# Plasmodium falciparum PF3D7_1227600 – Uncharacterized protein

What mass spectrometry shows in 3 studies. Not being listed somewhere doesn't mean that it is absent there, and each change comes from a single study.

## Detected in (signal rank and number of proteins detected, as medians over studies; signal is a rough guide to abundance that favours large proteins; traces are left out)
  gametocytes — #400 of 4300 (1 study)
  cultured cells — #1100 of 3800 (2 studies, 1000 to 1300)
  cultured cells (Plasmodium falciparum with Homo sapiens) — #1300 of 2500 (1 study)

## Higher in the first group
  Plasmodium falciparum parasites in cultured human red blood cells, whole cell lysate | GID1 knockout vs wild type | 1.6-fold (n=5)
  Plasmodium falciparum parasites in cultured human red blood cells, whole cell lysate | GID2 knockout vs wild type | 3-fold (n=5)

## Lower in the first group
  Plasmodium falciparum IGP2 gametocytes in cultured human red blood cells | DPL deletion vs wild type, day 6 | 1.6-fold (n=4)
  Plasmodium falciparum IGP2 gametocytes in cultured human red blood cells | DPL deletion vs wild type, day 9 | 1.9-fold (n=4)
  Plasmodium falciparum IGP2 gametocytes in cultured human red blood cells | DPL deletion vs wild type, day 12 | 2.4-fold (n=4)